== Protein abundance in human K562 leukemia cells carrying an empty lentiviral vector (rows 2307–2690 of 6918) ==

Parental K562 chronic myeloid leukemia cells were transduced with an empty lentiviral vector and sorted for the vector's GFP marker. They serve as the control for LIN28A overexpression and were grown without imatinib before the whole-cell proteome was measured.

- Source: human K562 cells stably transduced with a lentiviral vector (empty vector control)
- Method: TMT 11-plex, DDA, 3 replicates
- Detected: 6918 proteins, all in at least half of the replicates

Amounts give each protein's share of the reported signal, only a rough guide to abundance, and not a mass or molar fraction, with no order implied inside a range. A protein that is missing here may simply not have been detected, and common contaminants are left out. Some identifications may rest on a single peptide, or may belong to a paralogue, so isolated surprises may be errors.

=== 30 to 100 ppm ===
Alanine--tRNA ligase, mitochondrial (AARS2); Palmitoyl-protein thioesterase ABHD10, mitochondrial (ABHD10); 3-ketoacyl-CoA thiolase, peroxisomal (ACAA1); Complex I assembly factor ACAD9, mitochondrial (ACAD9); Short-chain specific acyl-CoA dehydrogenase, mitochondrial (ACADS); Arf-GAP with coiled-coil, ANK repeat and PH domain-containing protein 2 (ACAP2); Acyl-coenzyme A thioesterase 9, mitochondrial (ACOT9); Adipose-secreted signaling protein (ADISSP); Activity-dependent neuroprotector homeobox protein (ADNP); Proteasomal ubiquitin receptor ADRM1 (ADRM1); Type-1 angiotensin II receptor-associated protein (AGTRAP); Adenylate kinase isoenzyme 6 (AK6); A-kinase anchor protein 17A (AKAP17A); Ankyrin repeat and MYND domain-containing protein 2 (ANKMY2); Annexin A4 (ANXA4); RNA helicase aquarius (AQR).
ADP-ribosylation factor 6 (ARF6); Arfaptin-1 (ARFIP1); Arginine and glutamate-rich protein 1 (ARGLU1); Armadillo repeat-containing protein 8 (ARMC8); Argininosuccinate lyase (ASL); ATPase family AAA domain-containing protein 2 (ATAD2); Ubiquitin-like modifier-activating enzyme ATG7 (ATG7); Atlastin-2 (ATL2); ATP synthase F(0) complex subunit k, mitochondrial (ATP5MK); V-type proton ATPase subunit D (ATP6V1D); BAR/IMD domain-containing adapter protein 2 (BAIAP2); Pre-mRNA-splicing factor SPF27 (BCAS2); Mitochondrial chaperone BCS1 (BCS1L); BRCA1-associated protein (BRAP); Transcription factor BTF3 homolog 4 (BTF3L4); Leydig cell tumor 10 kDa protein homolog (C19orf53).
Nuclear nucleic acid-binding protein C1D (C1D); Caspase recruitment domain-containing protein 6 (CARD6); Coiled-coil and C2 domain-containing protein 1B (CC2D1B); Coiled-coil domain-containing protein 137 (CCDC137); Coiled-coil domain-containing protein 22 (CCDC22); Coiled-coil domain-containing protein 25 (CCDC25); Cyclin-T1 (CCNT1); CD59 glycoprotein (CD59); Translation initiation factor eIF2 assembly protein (CDC123); Cell division cycle protein 16 homolog (CDC16); Cell division cycle protein 20 homolog (CDC20); Serine/threonine-protein kinase MRCK alpha (CDC42BPA); Borealin (CDCA8); CUGBP Elav-like family member 1 (CELF1); CUGBP Elav-like family member 2 (CELF2); Centromere protein V (CENPV).
Centrosomal protein 43 (CEP43); Serine/threonine-protein kinase Chk1 (CHEK1); Charged multivesicular body protein 5 (CHMP5); CLIP-associating protein 2 (CLASP2); Coilin (COIL); COP9 signalosome complex subunit 6 (COPS6); Cytochrome c oxidase assembly protein COX20, mitochondrial (COX20); Cytochrome c oxidase subunit 7A2, mitochondrial (COX7A2); Cytochrome c oxidase subunit 7A2-like, mitochondrial (COX7A2L); Adapter molecule crk (CRK); Cytokine receptor-like factor 3 (CRLF3); Crooked neck-like protein 1 (CRNKL1); Quinone oxidoreductase-like protein 1 (CRYZL1); Cleavage stimulation factor subunit 2 tau variant (CSTF2T); Protein CutA (CUTA); Copper homeostasis protein cutC homolog (CUTC).
Pre-mRNA-splicing factor CWC22 homolog (CWC22); NADH-cytochrome b5 reductase 1 (CYB5R1); DDB1- and CUL4-associated factor 13 (DCAF13); Probable ATP-dependent RNA helicase DDX28 (DDX28); Probable ATP-dependent RNA helicase DDX49 (DDX49); Probable ATP-dependent RNA helicase DDX52 (DDX52); Delta(24)-sterol reductase (DHCR24); Dehydrogenase/reductase SDR family member 11 (DHRS11); Pre-mRNA-splicing factor ATP-dependent RNA helicase DHX16 (DHX16); ATP-dependent DNA/RNA helicase DHX36 (DHX36); Disks large-associated protein 5 (DLGAP5); DNA methyltransferase 1-associated protein 1 (DMAP1); DnaJ homolog subfamily C member 1 (DNAJC1); DnaJ homolog subfamily C member 3 (DNAJC3); Deoxyribonuclease-2-alpha (DNASE2); Dedicator of cytokinesis protein 2 (DOCK2).
Dedicator of cytokinesis protein 7 (DOCK7); Dedicator of cytokinesis protein 8 (DOCK8); Zinc finger protein ubi-d4 (DPF2); Diphthine methyl ester synthase (DPH5); Dipeptidyl peptidase 2 (DPP7); Developmentally-regulated GTP-binding protein 2 (DRG2); Enhancer of mRNA-decapping protein 3 (EDC3); Early endosome antigen 1 (EEA1); Selenocysteine-specific elongation factor (EEFSEC); Eukaryotic translation initiation factor 2D (EIF2D); Ribosomal RNA small subunit methyltransferase NEP1 (EMG1); Echinoderm microtubule-associated protein-like 4 (EML4); Epsin-1 (EPN1); GTPase Era, mitochondrial (ERAL1); Endoplasmic reticulum aminopeptidase 1 (ERAP1); DNA excision repair protein ERCC-6-like (ERCC6L).
3'-5' exoribonuclease 1 (ERI1); Exocyst complex component 1 (EXOC1); Exocyst complex component 2 (EXOC2); Exocyst complex component 3 (EXOC3); Exosome complex component MTR3 (EXOSC6); Protein phosphatase EYA3 (EYA3); Junctional adhesion molecule A (F11R); FAS-associated factor 2 (FAF2); Protein FAM114A2 (FAM114A2); Glycosaminoglycan xylosylkinase (FAM20B); Protein FAM98A (FAM98A); Protein FAM98B (FAM98B); Fanconi anemia group D2 protein (FANCD2); FAST kinase domain-containing protein 5, mitochondrial (FASTKD5); Squalene synthase (FDFT1); Pre-mRNA 3'-end-processing factor FIP1 (FIP1L1).
FAD synthase (FLAD1); Fragile X messenger ribonucleoprotein 1 (FMR1); Fructosamine-3-kinase (FN3K); Protein farnesyltransferase/geranylgeranyltransferase type-1 subunit alpha (FNTA); FAD-dependent oxidoreductase domain-containing protein 1 (FOXRED1); Protein FRG1 (FRG1); tRNA (cytidine(32)/guanosine(34)-2'-O)-methyltransferase (FTSJ1); FUN14 domain-containing protein 2 (FUNDC2); RNA-binding protein FXR2 (FXR2); UAP56-interacting factor (FYTTD1); N-acetylgalactosaminyltransferase 7 (GALNT7); Golgi-specific brefeldin A-resistance guanine nucleotide exchange factor 1 (GBF1); DNA replication complex GINS protein SLD5 (GINS4); Golgi apparatus protein 1 (GLG1); Cytokine-like nuclear factor N-PAC (GLYR1); Golgi SNAP receptor complex member 2 (GOSR2).
Glutathione S-transferase kappa 1 (GSTK1); Glutathione S-transferase Mu 3 (GSTM3); Transcription initiation factor IIA subunit 2 (GTF2A2); General transcription factor IIF subunit 1 (GTF2F1); General transcription factor IIH subunit 4 (GTF2H4); Glycogen [starch] synthase, muscle (GYS1); 2-hydroxyacyl-CoA lyase 1 (HACL1); Histone deacetylase 2 (HDAC2); 5'-deoxynucleotidase HDDC2 (HDDC2); Hepatoma-derived growth factor-related protein 2 (HDGFL2); Protein HGH1 homolog (HGH1); High mobility group protein 20A (HMG20A); Hyaluronan mediated motility receptor (HMMR); Inactive hydroxysteroid dehydrogenase-like protein 1 (HSDL1); Hsp70-binding protein 1 (HSPBP1); Serine protease HTRA2, mitochondrial (HTRA2).
Inner centromere protein (INCENP); Phosphatidylinositol 3,4,5-trisphosphate 5-phosphatase 2 (INPPL1); Integrator complex subunit 13 (INTS13); Importin-8 (IPO8); Ras GTPase-activating-like protein IQGAP2 (IQGAP2); Inositol 1,4,5-triphosphate receptor associated 2 (IRAG2); Immunity-related GTPase family Q protein (IRGQ); Protein IWS1 homolog (IWS1); Lysine-specific demethylase 3B (KDM3B); Kinesin-like protein KIF15 (KIF15); Small kinetochore-associated protein (KNSTRN); Importin subunit alpha-4 (KPNA3); Protein KTI12 homolog (KTI12); Kynurenine--oxoglutarate transaminase 3 (KYAT3); Lysosome-associated membrane glycoprotein 2 (LAMP2); La-related protein 4 (LARP4).
La-related protein 7 (LARP7); Galectin-8 (LGALS8); LIM domain and actin-binding protein 1 (LIMA1); Serine/threonine-protein kinase LMTK2 (LMTK2); Leucine-rich repeat flightless-interacting protein 1 (LRRFIP1); Leucine-rich repeat and WD repeat-containing protein 1 (LRWD1); Lanosterol synthase (LSS); E3 ubiquitin-protein ligase listerin (LTN1); Tyrosine-protein kinase Lyn (LYN); E3 ubiquitin-protein transferase MAEA (MAEA); MAP kinase-activated protein kinase 5 (MAPKAPK5); MARCKS-related protein (MARCKSL1); Malignant T-cell-amplified sequence 1 (MCTS1); Mediator of RNA polymerase II transcription subunit 14 (MED14); Mediator of RNA polymerase II transcription subunit 15 (MED15); 7SK snRNA methylphosphate capping enzyme (MEPCE).
Methionine aminopeptidase 1 (METAP1); Transport and Golgi organization protein 1 homolog (MIA3); Mitochondrial intermediate peptidase (MIPEP); Protein Mis18-alpha (MIS18A); E3 ubiquitin-protein ligase makorin-2 (MKRN2); DNA mismatch repair protein Mlh1 (MLH1); Large ribosomal subunit protein uL13m (MRPL13); Large ribosomal subunit protein uL18m (MRPL18); Large ribosomal subunit protein uL2m (MRPL2); Large ribosomal subunit protein bL20m (MRPL20); Large ribosomal subunit protein mL38 (MRPL38); Large ribosomal subunit protein mL43 (MRPL43); Large ribosomal subunit protein mL53 (MRPL53); Large ribosomal subunit protein mL63 (MRPL57); Small ribosomal subunit protein uS10m (MRPS10); Small ribosomal subunit protein uS3m (MRPS24).
Small ribosomal subunit protein mS26 (MRPS26); Small ribosomal subunit protein mS35 (MRPS35); Small ribosomal subunit protein bS6m (MRPS6); RNA-binding protein Musashi homolog 2 (MSI2); Metastasis-associated protein MTA1 (MTA1); Methylenetetrahydrofolate reductase (NADPH) (MTHFR); Translation initiation factor IF-2, mitochondrial (MTIF2); Methionine synthase (MTR); Maturin (MTURN); Unconventional myosin-Id (MYO1D); Unconventional myosin-VI (MYO6); NAC-alpha domain-containing protein 1 (NACAD); NAD kinase 2, mitochondrial (NADK2); Nicotinate phosphoribosyltransferase (NAPRT); Nuclear cap-binding protein subunit 2 (NCBP2); NADH dehydrogenase [ubiquinone] 1 alpha subcomplex subunit 10, mitochondrial (NDUFA10).
Acyl carrier protein, mitochondrial (NDUFAB1); NADH dehydrogenase [ubiquinone] 1 beta subcomplex subunit 10 (NDUFB10); NADH dehydrogenase [ubiquinone] 1 beta subcomplex subunit 5, mitochondrial (NDUFB5); NADH dehydrogenase [ubiquinone] iron-sulfur protein 4, mitochondrial (NDUFS4); Adaptin ear-binding coat-associated protein 2 (NECAP2); Negative elongation factor A (NELFA); Negative elongation factor B (NELFB); Transcription factor NF-E2 45 kDa subunit (NFE2); NHL repeat-containing protein 2 (NHLRC2); Protein Niban 1 (NIBAN1); NIF3-like protein 1 (NIF3L1); Omega-amidase NIT2 (NIT2); Nucleolar protein 8 (NOL8); Nucleolar MIF4G domain-containing protein 1 (NOM1); RNA-binding protein Nova-2 (NOVA2); 5-cytosine rRNA methyltransferase NSUN4 (NSUN4).
Cytosolic 5'-nucleotidase 3A (NT5C3A); 5'-nucleotidase domain-containing protein 2 (NT5DC2); NudC domain-containing protein 3 (NUDCD3); Tudor-interacting repair regulator protein (NUDT16L1); Nucleoporin p58/p45 (NUP58); Nuclear RNA export factor 1 (NXF1); Protein O-GlcNAcase (OGA); Opioid growth factor receptor (OGFR); 5-oxoprolinase (OPLAH); tRNA N6-adenosine threonylcarbamoyltransferase (OSGEP); Osteoclast-stimulating factor 1 (OSTF1); Polyadenylate-binding protein-interacting protein 2 (PAIP2); 4'-phosphopantetheine phosphatase (PANK4); Poly(A) polymerase alpha (PAPOLA); Protein PAT1 homolog 1 (PATL1); Protein PAXX (PAXX).
Protein polybromo-1 (PBRM1); Pyruvate dehydrogenase phosphatase regulatory subunit, mitochondrial (PDPR); Prefoldin subunit 6 (PFDN6); Pyroglutamyl-peptidase 1 (PGPEP1); Phosphorylase b kinase regulatory subunit beta (PHKB); GPI-anchor transamidase component PIGU (PIGU); Plastin-1 (PLS1); Phosphomannomutase 2 (PMM2); GDP-fucose protein O-fucosyltransferase 1 (POFUT1); DNA polymerase beta (POLB); DNA-directed RNA polymerase I subunit RPA34 (POLR1G); DNA-directed RNA polymerases I, II, and III subunit RPABC2 (POLR2F); DNA-directed RNA polymerase III subunit RPC1 (POLR3A); DNA-directed RNA polymerase III subunit RPC2 (POLR3B); Proteasome maturation protein (POMP); Peptidyl-prolyl cis-trans isomerase G (PPIG).
Protein phosphatase 1 regulatory subunit 14A (PPP1R14A); Serine/threonine-protein phosphatase 2A 65 kDa regulatory subunit A beta isoform (PPP2R1B); Serine/threonine-protein phosphatase 2A 56 kDa regulatory subunit epsilon isoform (PPP2R5E); Peptidylprolyl isomerase domain and WD repeat-containing protein 1 (PPWD1); Proline-rich protein PRCC (PRCC); Lysosomal Pro-X carboxypeptidase (PRCP); Pre-mRNA-splicing factor 38A (PRPF38A); Small ribosomal subunit protein mS39 (PTCD3); Prostaglandin E synthase 2 (PTGES2); KH domain-containing RNA-binding protein QKI (QKI); Transcriptional regulator QRICH1 (QRICH1); Queuine tRNA-ribosyltransferase catalytic subunit 1 (QTRT1); Ras-related protein Rab-13 (RAB13); Ras-related protein Rab-18 (RAB18); Rac GTPase-activating protein 1 (RACGAP1); Pre-mRNA-splicing factor RBM22 (RBM22).
RNA-binding protein 27 (RBM27); RNA-binding protein 34 (RBM34); RNA binding motif protein, X-linked-like-1 (RBMXL1); CapZ-interacting protein (RCSD1); N-acylglucosamine 2-epimerase (RENBP); DNA-binding protein REPIN1 (REPIN1); RNA exonuclease 4 (REXO4); RAB7A-interacting MON1-CCZ1 complex subunit 1 (RIMOC1); Serine/threonine-protein kinase RIO1 (RIOK1); Ribonuclease H2 subunit B (RNASEH2B); Ribonuclease H2 subunit C (RNASEH2C); E3 ubiquitin-protein ligase BRE1B (RNF40); RNA polymerase II-associated protein 1 (RPAP1); Ribosomal protein uL24-like (RPL26L1); Small ribosomal subunit protein eS28 (RPS28); Ribosomal RNA processing protein 36 homolog (RRP36).
Protein S100-A6 (S100A6); Protein S100-P (S100P); Histone deacetylase complex subunit SAP30 (SAP30); Protein SCAF11 (SCAF11); SR-related and CTD-associated factor 4 (SCAF4); Secretory carrier-associated membrane protein 4 (SCAMP4); SCY1-like protein 2 (SCYL2); Protein SEC13 homolog (SEC13); Protein transport protein Sec16A (SEC16A); SEC23-interacting protein (SEC23IP); Methanethiol oxidase (SELENBP1); Selenoprotein H (SELENOH); Septin-6 (SEPTIN6); SH3 domain-binding protein 1 (SH3BP1); SLAIN motif-containing protein 2 (SLAIN2); Histone RNA hairpin-binding protein (SLBP).
Monocarboxylate transporter 1 (SLC16A1); Electrogenic aspartate/glutamate antiporter SLC25A12, mitochondrial (SLC25A12); Long-chain fatty acid transport protein 2 (SLC27A2); SLC35A4 upstream open reading frame protein (SLC35A4); Sodium-coupled neutral amino acid symporter 2 (SLC38A2); STE20-like serine/threonine-protein kinase (SLK); Ribosome biogenesis protein SLX9 homolog (SLX9); SWI/SNF-related matrix-associated actin-dependent regulator of chromatin subfamily A containing DEAD/H box 1 (SMARCAD1); SWI/SNF-related matrix-associated actin-dependent regulator of chromatin subfamily B member 1 (SMARCB1); SWI/SNF complex subunit SMARCC2 (SMARCC2); Sphingomyelin phosphodiesterase 4 (SMPD4); SNARE-associated protein Snapin (SNAPIN); Sorbin and SH3 domain-containing protein 1 (SORBS1); Sortilin (SORT1); Sperm-associated antigen 5 (SPAG5); Kinetochore protein Spc25 (SPC25).
Signal peptidase complex subunit 1 (SPCS1); SRSF protein kinase 2 (SRPK2); Translocon-associated protein subunit alpha (SSR1); Protein SSX2 (SSX2); Signal transducer and activator of transcription 2 (STAT2); Syntaxin-3 (STX3); SURP and G-patch domain-containing protein 2 (SUGP2); Tyrosine-protein kinase SYK (SYK); Translational activator of cytochrome c oxidase 1 (TACO1); Phosphatidate cytidylyltransferase, mitochondrial (TAMM41); Threonine--tRNA ligase, mitochondrial (TARS2); TBC1 domain family member 15 (TBC1D15); Tubulin-folding cofactor B (TBCB); TRPM8 channel-associated factor 1 (TCAF1); Telomere length regulation protein TEL2 homolog (TELO2); Dimethyladenosine transferase 1, mitochondrial (TFB1M).
Dimethyladenosine transferase 2, mitochondrial (TFB2M); Mitochondrial import inner membrane translocase subunit Tim10 (TIMM10); Tight junction protein 2 (TJP2); Transmembrane emp24 domain-containing protein 5 (TMED5); Transmembrane protein 126A (TMEM126A); Sigma intracellular receptor 2 (TMEM97); DNA topoisomerase 3-beta-1 (TOP3B); TP53-binding protein 1 (TP53BP1); Tropomyosin alpha-1 chain (TPM1); EKC/KEOPS complex subunit TPRKB (TPRKB); Transformer-2 protein homolog alpha (TRA2A); Translocating chain-associated membrane protein 1 (TRAM1); E3 ubiquitin-protein ligase TRIM33 (TRIM33); Transformation/transcription domain-associated protein (TRRAP); Elongation factor Ts, mitochondrial (TSFM); Translocator protein (TSPO).
Thiosulfate sulfurtransferase (TST); Tubulin beta-8 chain (TUBB8); Alpha-taxilin (TXLNA); Thioredoxin, mitochondrial (TXN2); Thioredoxin-interacting protein (TXNIP); Thioredoxin reductase 2, mitochondrial (TXNRD2); (E3-independent) E2 ubiquitin-conjugating enzyme (UBE2O); Ubiquitin-conjugating enzyme E2 Q1 (UBE2Q1); E3 ubiquitin-protein ligase UBR2 (UBR2); E3 ubiquitin-protein ligase UBR5 (UBR5); UDP-glucose 6-dehydrogenase (UGDH); Cytochrome b-c1 complex subunit 9 (UQCR10); Unhealthy ribosome biogenesis protein 2 homolog (URB2); Ubiquitin carboxyl-terminal hydrolase 22 (USP22); Ubiquitin carboxyl-terminal hydrolase 8 (USP8); U3 small nucleolar RNA-associated protein 25 homolog (UTP25).
Vesicle-associated membrane protein 3 (VAMP3); Vacuolar protein sorting-associated protein 11 homolog (VPS11); Vacuolar protein sorting-associated protein 51 homolog (VPS51); WASH complex subunit 2A (WASHC2A); WD repeat-containing protein 74 (WDR74); WD repeat-containing protein 76 (WDR76); Pre-mRNA-splicing factor SYF1 (XAB2); DNA repair protein complementing XP-C cells (XPC); Carbohydrate deacetylase (YDJC); Tyrosine-protein kinase Yes (YES1); Threonylcarbamoyl-AMP synthase (YRDC); YTH domain-containing protein 1 (YTHDC1); Zinc finger CCCH domain-containing protein 14 (ZC3H14); Zinc finger MYM-type protein 3 (ZMYM3); Zinc finger protein 668 (ZNF668); Zinc finger protein 787 (ZNF787).